## JAL23 Jacalin-related lectin 23, Arabidopsis thaliana

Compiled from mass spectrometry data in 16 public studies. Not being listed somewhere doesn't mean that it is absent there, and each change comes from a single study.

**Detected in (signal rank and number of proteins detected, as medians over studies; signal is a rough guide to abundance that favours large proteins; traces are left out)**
* leaf epidermis [no. 800 of 3700 (1 study)]
* leaf epidermis (Arabidopsis thaliana with Fusarium graminearum) [no. 860 of 3600 (1 study)]
* embryo [no. 1200 of 1900 (1 study)]
* whole plant [no. 2600 of 5000 (2 studies, 870 to 4300)]

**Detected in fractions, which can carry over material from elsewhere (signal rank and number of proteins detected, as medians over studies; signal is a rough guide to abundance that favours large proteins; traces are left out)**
* leaf, lipid droplets [no. 18 of 140 (1 study)]
* chloroplasts [no. 100 of 3700 (1 study)]
* inflorescence, nuclei-enriched extract [no. 210 of 3200 (1 study)]
* leaf, membranes [no. 440 of 1500 (1 study)]

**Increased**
* hypk-1 mutant vs wild type — leaves of Arabidopsis thaliana plants — 2.8-fold (n=3)
* hypk-3 mutant vs wild type — leaves of Arabidopsis thaliana plants — 3.6-fold (n=3)
* amiNAA15 knockdown vs wild type — leaves of Arabidopsis thaliana — 2.7-fold (n=3)
* pNHP1 line vs wild type — leaves of 28-day-old Arabidopsis thaliana plants — quantified only in pNHP1 (n=3)
* 150 mM NaCl for 2 days vs untreated, in Col-0 — seedlings of Arabidopsis thaliana Col-0 — quantified only in Col-0 salt (n=3)
* snap33-1 mutant vs wild type — 12-day-old Arabidopsis thaliana seedlings — 7-fold (n=3)
* nitrogen starvation vs control with nitrogen, in atg5 knockout — Arabidopsis thaliana plants — quantified only in atg5 N starvation (n=4)

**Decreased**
* ciaf1-1 mutant vs wild type Col-0 — leaves of mature rosette of Arabidopsis thaliana — 1.6-fold (n=2)
* G. diazotrophicus PAL5 volatiles (21 days) vs no volatiles — roots of Arabidopsis thaliana seedlings — quantified only in control (n=3)
* imbibed (48 h) vs after-ripened seeds, monosomal fraction — seeds of Arabidopsis thaliana accession Cvi-0 — quantified only in Cvi AR mono (n=3)